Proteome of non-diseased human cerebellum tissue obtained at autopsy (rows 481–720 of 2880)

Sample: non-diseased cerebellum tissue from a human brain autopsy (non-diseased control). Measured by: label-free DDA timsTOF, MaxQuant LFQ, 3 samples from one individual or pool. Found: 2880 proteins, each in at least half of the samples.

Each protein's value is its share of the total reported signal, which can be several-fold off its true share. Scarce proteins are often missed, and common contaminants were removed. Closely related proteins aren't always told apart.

{"symbol": "CSTB", "accession": "P04080", "abundance (ppm)": 390, "seen_in": "3/3"}
{"symbol": "GRHPR", "accession": "Q9UBQ7", "abundance (ppm)": 390, "seen_in": "3/3"}
{"symbol": "CYB5B", "accession": "O43169", "abundance (ppm)": 390, "seen_in": "3/3"}
{"symbol": "HDGF", "accession": "P51858", "abundance (ppm)": 390, "seen_in": "3/3"}
{"symbol": "LANCL1", "accession": "O43813", "abundance (ppm)": 380, "seen_in": "3/3"}
{"symbol": "TUBB8", "accession": "Q3ZCM7", "abundance (ppm)": 380, "seen_in": "3/3"}
{"symbol": "SLC44A1", "accession": "Q8WWI5", "abundance (ppm)": 380, "seen_in": "3/3"}
{"symbol": "NNT", "accession": "Q13423", "abundance (ppm)": 380, "seen_in": "3/3"}
{"symbol": "CPNE3", "accession": "O75131", "abundance (ppm)": 380, "seen_in": "3/3"}
{"symbol": "LETM1", "accession": "O95202", "abundance (ppm)": 380, "seen_in": "3/3"}
{"symbol": "CSRP1", "accession": "P21291", "abundance (ppm)": 380, "seen_in": "3/3"}
{"symbol": "RAP1B/RAP1BL", "accession": "P61224", "abundance (ppm)": 370, "seen_in": "3/3"}
{"symbol": "FKBP4", "accession": "Q02790", "abundance (ppm)": 370, "seen_in": "3/3"}
{"symbol": "ALAD", "accession": "P13716", "abundance (ppm)": 370, "seen_in": "3/3"}
{"symbol": "PSMB2", "accession": "P49721", "abundance (ppm)": 370, "seen_in": "3/3"}
{"symbol": "LGALSL", "accession": "Q3ZCW2", "abundance (ppm)": 360, "seen_in": "3/3"}
{"symbol": "COX5B", "accession": "P10606", "abundance (ppm)": 360, "seen_in": "3/3"}
{"symbol": "AIFM1", "accession": "O95831", "abundance (ppm)": 360, "seen_in": "3/3"}
{"symbol": "OGDH", "accession": "Q02218", "abundance (ppm)": 360, "seen_in": "3/3"}
{"symbol": "FLOT2", "accession": "Q14254", "abundance (ppm)": 360, "seen_in": "3/3"}
{"symbol": "COX6B1", "accession": "P14854", "abundance (ppm)": 360, "seen_in": "3/3"}
{"symbol": "DECR1", "accession": "Q16698", "abundance (ppm)": 360, "seen_in": "3/3"}
{"symbol": "CTBP1", "accession": "Q13363", "abundance (ppm)": 360, "seen_in": "3/3"}
{"symbol": "ATP5MK", "accession": "Q96IX5", "abundance (ppm)": 360, "seen_in": "3/3"}
{"symbol": "PDHX", "accession": "O00330", "abundance (ppm)": 360, "seen_in": "3/3"}
{"symbol": "NDUFB4", "accession": "O95168", "abundance (ppm)": 360, "seen_in": "3/3"}
{"symbol": "GLTP", "accession": "Q9NZD2", "abundance (ppm)": 360, "seen_in": "3/3"}
{"symbol": "RAB35", "accession": "Q15286", "abundance (ppm)": 360, "seen_in": "3/3"}
{"symbol": "INA", "accession": "Q16352", "abundance (ppm)": 360, "seen_in": "3/3"}
{"symbol": "FAM162A", "accession": "Q96A26", "abundance (ppm)": 350, "seen_in": "3/3"}
{"symbol": "ARPC5L", "accession": "Q9BPX5", "abundance (ppm)": 350, "seen_in": "3/3"}
{"symbol": "TPM2", "accession": "P07951", "abundance (ppm)": 350, "seen_in": "3/3"}
{"symbol": "OPCML", "accession": "Q14982", "abundance (ppm)": 350, "seen_in": "3/3"}
{"symbol": "RPL11", "accession": "P62913", "abundance (ppm)": 350, "seen_in": "3/3"}
{"symbol": "ACAA2", "accession": "P42765", "abundance (ppm)": 350, "seen_in": "3/3"}
{"symbol": "SFXN1", "accession": "Q9H9B4", "abundance (ppm)": 350, "seen_in": "3/3"}
{"symbol": "LIN7A", "accession": "O14910", "abundance (ppm)": 350, "seen_in": "3/3"}
{"symbol": "FLOT1", "accession": "O75955", "abundance (ppm)": 350, "seen_in": "3/3"}
{"symbol": "ERP29", "accession": "P30040", "abundance (ppm)": 350, "seen_in": "3/3"}
{"symbol": "PTK2B", "accession": "Q14289", "abundance (ppm)": 350, "seen_in": "3/3"}
{"symbol": "PPT1", "accession": "P50897", "abundance (ppm)": 350, "seen_in": "3/3"}
{"symbol": "VTA1", "accession": "Q9NP79", "abundance (ppm)": 350, "seen_in": "3/3"}
{"symbol": "CAPZB", "accession": "P47756", "abundance (ppm)": 350, "seen_in": "3/3"}
{"symbol": "MAP2", "accession": "P11137", "abundance (ppm)": 350, "seen_in": "3/3"}
{"symbol": "SARS1", "accession": "P49591", "abundance (ppm)": 340, "seen_in": "3/3"}
{"symbol": "IMMT", "accession": "Q16891", "abundance (ppm)": 340, "seen_in": "3/3"}
{"symbol": "UGP2", "accession": "Q16851", "abundance (ppm)": 340, "seen_in": "3/3"}
{"symbol": "TSPAN7", "accession": "P41732", "abundance (ppm)": 340, "seen_in": "3/3"}
{"symbol": "HMGB1", "accession": "P09429", "abundance (ppm)": 340, "seen_in": "3/3"}
{"symbol": "SLC17A7", "accession": "Q9P2U7", "abundance (ppm)": 340, "seen_in": "3/3"}
{"symbol": "NEFM", "accession": "P07197", "abundance (ppm)": 340, "seen_in": "3/3"}
{"symbol": "NAXE", "accession": "Q8NCW5", "abundance (ppm)": 340, "seen_in": "3/3"}
{"symbol": "CCT7", "accession": "Q99832", "abundance (ppm)": 340, "seen_in": "3/3"}
{"symbol": "AHCY", "accession": "P23526", "abundance (ppm)": 340, "seen_in": "3/3"}
{"symbol": "EEF2", "accession": "P13639", "abundance (ppm)": 340, "seen_in": "3/3"}
{"symbol": "PRXL2A", "accession": "Q9BRX8", "abundance (ppm)": 340, "seen_in": "3/3"}
{"symbol": "ETFB", "accession": "P38117", "abundance (ppm)": 340, "seen_in": "3/3"}
{"symbol": "PRKCSH", "accession": "P14314", "abundance (ppm)": 340, "seen_in": "3/3"}
{"symbol": "PAFAH1B1", "accession": "P43034", "abundance (ppm)": 340, "seen_in": "3/3"}
{"symbol": "LMNB1", "accession": "P20700", "abundance (ppm)": 330, "seen_in": "3/3"}
{"symbol": "TPM1", "accession": "P09493", "abundance (ppm)": 330, "seen_in": "3/3"}
{"symbol": "BCAP31", "accession": "P51572", "abundance (ppm)": 330, "seen_in": "3/3"}
{"symbol": "AKR7A2", "accession": "O43488", "abundance (ppm)": 330, "seen_in": "3/3"}
{"symbol": "DAO", "accession": "P14920", "abundance (ppm)": 330, "seen_in": "3/3"}
{"symbol": "GRID2", "accession": "O43424", "abundance (ppm)": 330, "seen_in": "3/3"}
{"symbol": "SDHB", "accession": "P21912", "abundance (ppm)": 330, "seen_in": "3/3"}
{"symbol": "SUMO2", "accession": "P61956", "abundance (ppm)": 330, "seen_in": "3/3"}
{"symbol": "ARL8A", "accession": "Q96BM9", "abundance (ppm)": 330, "seen_in": "3/3"}
{"symbol": "KLC1", "accession": "Q07866", "abundance (ppm)": 320, "seen_in": "3/3"}
{"symbol": "HEBP1", "accession": "Q9NRV9", "abundance (ppm)": 320, "seen_in": "3/3"}
{"symbol": "PIN1", "accession": "Q13526", "abundance (ppm)": 320, "seen_in": "3/3"}
{"symbol": "PFKP", "accession": "Q01813", "abundance (ppm)": 320, "seen_in": "3/3"}
{"symbol": "CAPN1", "accession": "P07384", "abundance (ppm)": 320, "seen_in": "3/3"}
{"symbol": "HSP90B1", "accession": "P14625", "abundance (ppm)": 320, "seen_in": "3/3"}
{"symbol": "PGRMC2", "accession": "O15173", "abundance (ppm)": 320, "seen_in": "3/3"}
{"symbol": "PDXP", "accession": "Q96GD0", "abundance (ppm)": 320, "seen_in": "3/3"}
{"symbol": "ABHD10", "accession": "Q9NUJ1", "abundance (ppm)": 320, "seen_in": "3/3"}
{"symbol": "ME3", "accession": "Q16798", "abundance (ppm)": 320, "seen_in": "3/3"}
{"symbol": "ARPC2", "accession": "O15144", "abundance (ppm)": 320, "seen_in": "3/3"}
{"symbol": "NCKAP1", "accession": "Q9Y2A7", "abundance (ppm)": 320, "seen_in": "3/3"}
{"symbol": "NDUFA5", "accession": "Q16718", "abundance (ppm)": 320, "seen_in": "3/3"}
{"symbol": "PPA2", "accession": "Q9H2U2", "abundance (ppm)": 310, "seen_in": "3/3"}
{"symbol": "PCCA", "accession": "P05165", "abundance (ppm)": 310, "seen_in": "3/3"}
{"symbol": "CNTFR", "accession": "P26992", "abundance (ppm)": 310, "seen_in": "3/3"}
{"symbol": "KPNB1", "accession": "Q14974", "abundance (ppm)": 310, "seen_in": "3/3"}
{"symbol": "GMFB", "accession": "P60983", "abundance (ppm)": 310, "seen_in": "3/3"}
{"symbol": "GPX4", "accession": "P36969", "abundance (ppm)": 310, "seen_in": "3/3"}
{"symbol": "SIRT2", "accession": "Q8IXJ6", "abundance (ppm)": 310, "seen_in": "3/3"}
{"symbol": "MAOB", "accession": "P27338", "abundance (ppm)": 310, "seen_in": "3/3"}
{"symbol": "GAS7", "accession": "O60861", "abundance (ppm)": 310, "seen_in": "3/3"}
{"symbol": "NDUFB10", "accession": "O96000", "abundance (ppm)": 310, "seen_in": "3/3"}
{"symbol": "SLC44A2", "accession": "Q8IWA5", "abundance (ppm)": 310, "seen_in": "3/3"}
{"symbol": "ARL6IP1", "accession": "Q15041", "abundance (ppm)": 310, "seen_in": "3/3"}
{"symbol": "PPIB", "accession": "P23284", "abundance (ppm)": 310, "seen_in": "3/3"}
{"symbol": "NCEH1", "accession": "Q6PIU2", "abundance (ppm)": 310, "seen_in": "3/3"}
{"symbol": "PITHD1", "accession": "Q9GZP4", "abundance (ppm)": 310, "seen_in": "3/3"}
{"symbol": "HDHD2", "accession": "Q9H0R4", "abundance (ppm)": 310, "seen_in": "3/3"}
{"symbol": "CDC37", "accession": "Q16543", "abundance (ppm)": 300, "seen_in": "3/3"}
{"symbol": "TMEM109", "accession": "Q9BVC6", "abundance (ppm)": 300, "seen_in": "3/3"}
{"symbol": "S100A1", "accession": "P23297", "abundance (ppm)": 300, "seen_in": "3/3"}
{"symbol": "TPD52", "accession": "P55327", "abundance (ppm)": 300, "seen_in": "3/3"}
{"symbol": "KGD4", "accession": "P82909", "abundance (ppm)": 300, "seen_in": "3/3"}
{"symbol": "MYL12A/MYL12B/MYL9", "accession": "P19105", "abundance (ppm)": 300, "seen_in": "3/3"}
{"symbol": "ITPR1", "accession": "Q14643", "abundance (ppm)": 300, "seen_in": "3/3"}
{"symbol": "HSPA4L", "accession": "O95757", "abundance (ppm)": 300, "seen_in": "3/3"}
{"symbol": "PGRMC1", "accession": "O00264", "abundance (ppm)": 300, "seen_in": "3/3"}
{"symbol": "CAPNS1", "accession": "P04632", "abundance (ppm)": 300, "seen_in": "3/3"}
{"symbol": "PAICS", "accession": "P22234", "abundance (ppm)": 300, "seen_in": "3/3"}
{"symbol": "ATP5MJ", "accession": "P56378", "abundance (ppm)": 300, "seen_in": "3/3"}
{"symbol": "SUCLG1", "accession": "P53597", "abundance (ppm)": 290, "seen_in": "3/3"}
{"symbol": "WDR1", "accession": "O75083", "abundance (ppm)": 290, "seen_in": "3/3"}
{"symbol": "SYNGR3", "accession": "O43761", "abundance (ppm)": 290, "seen_in": "3/3"}
{"symbol": "CD59", "accession": "P13987", "abundance (ppm)": 290, "seen_in": "3/3"}
{"symbol": "UQCRQ", "accession": "O14949", "abundance (ppm)": 290, "seen_in": "3/3"}
{"symbol": "PCCB", "accession": "P05166", "abundance (ppm)": 290, "seen_in": "3/3"}
{"symbol": "SV2B", "accession": "Q7L1I2", "abundance (ppm)": 290, "seen_in": "3/3"}
{"symbol": "GNAI3", "accession": "P08754", "abundance (ppm)": 290, "seen_in": "3/3"}
{"symbol": "EPHX1", "accession": "P07099", "abundance (ppm)": 290, "seen_in": "3/3"}
{"symbol": "ABI1", "accession": "Q8IZP0", "abundance (ppm)": 290, "seen_in": "3/3"}
{"symbol": "SUCLA2", "accession": "Q9P2R7", "abundance (ppm)": 290, "seen_in": "3/3"}
{"symbol": "FAHD1", "accession": "Q6P587", "abundance (ppm)": 290, "seen_in": "3/3"}
{"symbol": "PFKL", "accession": "P17858", "abundance (ppm)": 290, "seen_in": "3/3"}
{"symbol": "DYNLL1", "accession": "P63167", "abundance (ppm)": 290, "seen_in": "3/3"}
{"symbol": "TMT1A", "accession": "Q9H8H3", "abundance (ppm)": 290, "seen_in": "3/3"}
{"symbol": "PCBP1", "accession": "Q15365", "abundance (ppm)": 290, "seen_in": "3/3"}
{"symbol": "TF", "accession": "P02787", "abundance (ppm)": 290, "seen_in": "3/3"}
{"symbol": "SELENBP1", "accession": "Q13228", "abundance (ppm)": 280, "seen_in": "3/3"}
{"symbol": "PEPD", "accession": "P12955", "abundance (ppm)": 280, "seen_in": "3/3"}
{"symbol": "BLVRA", "accession": "P53004", "abundance (ppm)": 280, "seen_in": "3/3"}
{"symbol": "EIF5A/EIF5AL1", "accession": "P63241", "abundance (ppm)": 280, "seen_in": "3/3"}
{"symbol": "FMNL2", "accession": "Q96PY5", "abundance (ppm)": 280, "seen_in": "3/3"}
{"symbol": "OPA1", "accession": "O60313", "abundance (ppm)": 280, "seen_in": "3/3"}
{"symbol": "PGM1", "accession": "P36871", "abundance (ppm)": 280, "seen_in": "3/3"}
{"symbol": "SLC25A22", "accession": "Q9H936", "abundance (ppm)": 280, "seen_in": "3/3"}
{"symbol": "MYH9", "accession": "P35579", "abundance (ppm)": 270, "seen_in": "3/3"}
{"symbol": "PRAF2", "accession": "O60831", "abundance (ppm)": 270, "seen_in": "3/3"}
{"symbol": "HACD3", "accession": "Q9P035", "abundance (ppm)": 270, "seen_in": "3/3"}
{"symbol": "GARS1", "accession": "P41250", "abundance (ppm)": 270, "seen_in": "3/3"}
{"symbol": "CA8", "accession": "P35219", "abundance (ppm)": 270, "seen_in": "3/3"}
{"symbol": "DNM1L", "accession": "O00429", "abundance (ppm)": 270, "seen_in": "3/3"}
{"symbol": "FBXO2", "accession": "Q9UK22", "abundance (ppm)": 270, "seen_in": "3/3"}
{"symbol": "EIF4A2", "accession": "Q14240", "abundance (ppm)": 270, "seen_in": "3/3"}
{"symbol": "GNAQ", "accession": "P50148", "abundance (ppm)": 270, "seen_in": "3/3"}
{"symbol": "LTA4H", "accession": "P09960", "abundance (ppm)": 270, "seen_in": "3/3"}
{"symbol": "NUDC", "accession": "Q9Y266", "abundance (ppm)": 270, "seen_in": "3/3"}
{"symbol": "CD200", "accession": "P41217", "abundance (ppm)": 260, "seen_in": "3/3"}
{"symbol": "PVALB", "accession": "P20472", "abundance (ppm)": 260, "seen_in": "3/3"}
{"symbol": "ALDH4A1", "accession": "P30038", "abundance (ppm)": 260, "seen_in": "3/3"}
{"symbol": "MYO5A", "accession": "Q9Y4I1", "abundance (ppm)": 260, "seen_in": "3/3"}
{"symbol": "SRI", "accession": "P30626", "abundance (ppm)": 260, "seen_in": "3/3"}
{"symbol": "DIRAS2", "accession": "Q96HU8", "abundance (ppm)": 260, "seen_in": "3/3"}
{"symbol": "PNP", "accession": "P00491", "abundance (ppm)": 260, "seen_in": "3/3"}
{"symbol": "ATP5F1EP2/ATP5F1E", "accession": "Q5VTU8", "abundance (ppm)": 260, "seen_in": "3/3"}
{"symbol": "MPI", "accession": "P34949", "abundance (ppm)": 260, "seen_in": "3/3"}
{"symbol": "NDUFA12", "accession": "Q9UI09", "abundance (ppm)": 260, "seen_in": "3/3"}
{"symbol": "NEFL", "accession": "P07196", "abundance (ppm)": 260, "seen_in": "3/3"}
{"symbol": "GANAB", "accession": "Q14697", "abundance (ppm)": 260, "seen_in": "3/3"}
{"symbol": "HSPA4", "accession": "P34932", "abundance (ppm)": 260, "seen_in": "3/3"}
{"symbol": "ECI1", "accession": "P42126", "abundance (ppm)": 260, "seen_in": "3/3"}
{"symbol": "HAGH", "accession": "Q16775", "abundance (ppm)": 260, "seen_in": "3/3"}
{"symbol": "PACSIN2", "accession": "Q9UNF0", "abundance (ppm)": 260, "seen_in": "3/3"}
{"symbol": "GLO1", "accession": "Q04760", "abundance (ppm)": 260, "seen_in": "3/3"}
{"symbol": "MBLAC2", "accession": "Q68D91", "abundance (ppm)": 260, "seen_in": "3/3"}
{"symbol": "MT-ND1", "accession": "P03886", "abundance (ppm)": 260, "seen_in": "3/3"}
{"symbol": "PPP3R1", "accession": "P63098", "abundance (ppm)": 260, "seen_in": "3/3"}
{"symbol": "EPB41L1", "accession": "Q9H4G0", "abundance (ppm)": 260, "seen_in": "3/3"}
{"symbol": "MTX1", "accession": "Q13505", "abundance (ppm)": 260, "seen_in": "3/3"}
{"symbol": "ATP2B3", "accession": "Q16720", "abundance (ppm)": 260, "seen_in": "3/3"}
{"symbol": "HSD17B4", "accession": "P51659", "abundance (ppm)": 250, "seen_in": "3/3"}
{"symbol": "PLCXD3", "accession": "Q63HM9", "abundance (ppm)": 250, "seen_in": "3/3"}
{"symbol": "MAP1A", "accession": "P78559", "abundance (ppm)": 250, "seen_in": "3/3"}
{"symbol": "PTGDS", "accession": "P41222", "abundance (ppm)": 250, "seen_in": "3/3"}
{"symbol": "ACTR1B", "accession": "P42025", "abundance (ppm)": 250, "seen_in": "3/3"}
{"symbol": "ARPC1A", "accession": "Q92747", "abundance (ppm)": 250, "seen_in": "3/3"}
{"symbol": "ESD", "accession": "P10768", "abundance (ppm)": 250, "seen_in": "3/3"}
{"symbol": "SCCPDH", "accession": "Q8NBX0", "abundance (ppm)": 250, "seen_in": "3/3"}
{"symbol": "MPC2", "accession": "O95563", "abundance (ppm)": 250, "seen_in": "3/3"}
{"symbol": "AP2S1", "accession": "P53680", "abundance (ppm)": 250, "seen_in": "3/3"}
{"symbol": "GSR", "accession": "P00390", "abundance (ppm)": 250, "seen_in": "3/3"}
{"symbol": "TMPO", "accession": "P42167", "abundance (ppm)": 250, "seen_in": "3/3"}
{"symbol": "PRDX4", "accession": "Q13162", "abundance (ppm)": 250, "seen_in": "3/3"}
{"symbol": "C1QBP", "accession": "Q07021", "abundance (ppm)": 250, "seen_in": "3/3"}
{"symbol": "ANXA7", "accession": "P20073", "abundance (ppm)": 250, "seen_in": "3/3"}
{"symbol": "PSMB5", "accession": "P28074", "abundance (ppm)": 250, "seen_in": "3/3"}
{"symbol": "PSMA7", "accession": "O14818", "abundance (ppm)": 240, "seen_in": "3/3"}
{"symbol": "RAB18", "accession": "Q9NP72", "abundance (ppm)": 240, "seen_in": "3/3"}
{"symbol": "CTNNB1", "accession": "P35222", "abundance (ppm)": 240, "seen_in": "3/3"}
{"symbol": "CTNNA2", "accession": "P26232", "abundance (ppm)": 240, "seen_in": "3/3"}
{"symbol": "AP3B2", "accession": "Q13367", "abundance (ppm)": 230, "seen_in": "3/3"}
{"symbol": "ATP1B3", "accession": "P54709", "abundance (ppm)": 230, "seen_in": "3/3"}
{"symbol": "RAP1GDS1", "accession": "P52306", "abundance (ppm)": 230, "seen_in": "3/3"}
{"symbol": "DBN1", "accession": "Q16643", "abundance (ppm)": 230, "seen_in": "3/3"}
{"symbol": "PTPRZ1", "accession": "P23471", "abundance (ppm)": 230, "seen_in": "3/3"}
{"symbol": "STX12", "accession": "Q86Y82", "abundance (ppm)": 230, "seen_in": "3/3"}
{"symbol": "GNA13", "accession": "Q14344", "abundance (ppm)": 230, "seen_in": "3/3"}
{"symbol": "NDUFA6", "accession": "P56556", "abundance (ppm)": 230, "seen_in": "3/3"}
{"symbol": "IDH3G", "accession": "P51553", "abundance (ppm)": 230, "seen_in": "3/3"}
{"symbol": "NCAM2", "accession": "O15394", "abundance (ppm)": 230, "seen_in": "3/3"}
{"symbol": "PGD", "accession": "P52209", "abundance (ppm)": 230, "seen_in": "3/3"}
{"symbol": "PPP1R7", "accession": "Q15435", "abundance (ppm)": 230, "seen_in": "3/3"}
{"symbol": "RCN1", "accession": "Q15293", "abundance (ppm)": 230, "seen_in": "3/3"}
{"symbol": "CSNK2A1/CSNK2A3", "accession": "P68400", "abundance (ppm)": 230, "seen_in": "3/3"}
{"symbol": "MTPN", "accession": "P58546", "abundance (ppm)": 230, "seen_in": "3/3"}
{"symbol": "PIP4K2B", "accession": "P78356", "abundance (ppm)": 230, "seen_in": "3/3"}
{"symbol": "MYH10", "accession": "P35580", "abundance (ppm)": 230, "seen_in": "3/3"}
{"symbol": "VAT1", "accession": "Q99536", "abundance (ppm)": 230, "seen_in": "3/3"}
{"symbol": "CBS", "accession": "P35520", "abundance (ppm)": 220, "seen_in": "3/3"}
{"symbol": "RNH1", "accession": "P13489", "abundance (ppm)": 220, "seen_in": "3/3"}
{"symbol": "TPP1", "accession": "O14773", "abundance (ppm)": 220, "seen_in": "3/3"}
{"symbol": "HSPA12A", "accession": "O43301", "abundance (ppm)": 220, "seen_in": "3/3"}
{"symbol": "RPN1", "accession": "P04843", "abundance (ppm)": 220, "seen_in": "3/3"}
{"symbol": "DYNLL2", "accession": "Q96FJ2", "abundance (ppm)": 220, "seen_in": "3/3"}
{"symbol": "OXR1", "accession": "Q8N573", "abundance (ppm)": 220, "seen_in": "3/3"}
{"symbol": "NIF3L1", "accession": "Q9GZT8", "abundance (ppm)": 220, "seen_in": "3/3"}
{"symbol": "NDRG1", "accession": "Q92597", "abundance (ppm)": 220, "seen_in": "3/3"}
{"symbol": "FHL1", "accession": "Q13642", "abundance (ppm)": 220, "seen_in": "3/3"}
{"symbol": "RAB3C", "accession": "Q96E17", "abundance (ppm)": 220, "seen_in": "3/3"}
{"symbol": "CARS1", "accession": "P49589", "abundance (ppm)": 220, "seen_in": "3/3"}
{"symbol": "CNTNAP1", "accession": "P78357", "abundance (ppm)": 220, "seen_in": "3/3"}
{"symbol": "PGAM2", "accession": "P15259", "abundance (ppm)": 220, "seen_in": "3/3"}
{"symbol": "CORO2B", "accession": "Q9UQ03", "abundance (ppm)": 220, "seen_in": "3/3"}
{"symbol": "STOML2", "accession": "Q9UJZ1", "abundance (ppm)": 220, "seen_in": "3/3"}
{"symbol": "ARF5", "accession": "P84085", "abundance (ppm)": 220, "seen_in": "3/3"}
{"symbol": "RAB6B", "accession": "Q9NRW1", "abundance (ppm)": 220, "seen_in": "3/3"}
{"symbol": "H1-2", "accession": "P16403", "abundance (ppm)": 220, "seen_in": "2/3"}
{"symbol": "NSFL1C", "accession": "Q9UNZ2", "abundance (ppm)": 210, "seen_in": "3/3"}
{"symbol": "COTL1", "accession": "Q14019", "abundance (ppm)": 210, "seen_in": "3/3"}
{"symbol": "SYNJ1", "accession": "O43426", "abundance (ppm)": 210, "seen_in": "3/3"}
{"symbol": "ILF2", "accession": "Q12905", "abundance (ppm)": 210, "seen_in": "3/3"}
{"symbol": "PAK2", "accession": "Q13177", "abundance (ppm)": 210, "seen_in": "3/3"}
{"symbol": "PON2", "accession": "Q15165", "abundance (ppm)": 210, "seen_in": "3/3"}
{"symbol": "PPP5C", "accession": "P53041", "abundance (ppm)": 210, "seen_in": "3/3"}
{"symbol": "CPE", "accession": "P16870", "abundance (ppm)": 210, "seen_in": "3/3"}
{"symbol": "MTCH2", "accession": "Q9Y6C9", "abundance (ppm)": 210, "seen_in": "3/3"}
{"symbol": "TECR", "accession": "Q9NZ01", "abundance (ppm)": 210, "seen_in": "3/3"}
{"symbol": "DPYSL4", "accession": "O14531", "abundance (ppm)": 210, "seen_in": "3/3"}
{"symbol": "UBXN6", "accession": "Q9BZV1", "abundance (ppm)": 210, "seen_in": "3/3"}
{"symbol": "NADK2", "accession": "Q4G0N4", "abundance (ppm)": 210, "seen_in": "3/3"}
{"symbol": "PGLS", "accession": "O95336", "abundance (ppm)": 210, "seen_in": "3/3"}
{"symbol": "PRPS1", "accession": "P60891", "abundance (ppm)": 210, "seen_in": "3/3"}